CELE_Y48G10A.3 (Protein NDRG3), Caenorhabditis elegans

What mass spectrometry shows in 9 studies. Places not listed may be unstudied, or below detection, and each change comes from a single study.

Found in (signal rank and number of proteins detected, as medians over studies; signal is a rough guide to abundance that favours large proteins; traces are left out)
  whole body  #2200 of 5100 (3 studies, 2000 to 3100)
  whole organism  #2000 of 4100 (2 studies, 1900 to 2100)
  young adult  #2300 of 5200 (2 studies, 1800 to 2700)
  gonad  #1800 of 2700 (1 study)
  larva  #2200 of 3300 (1 study)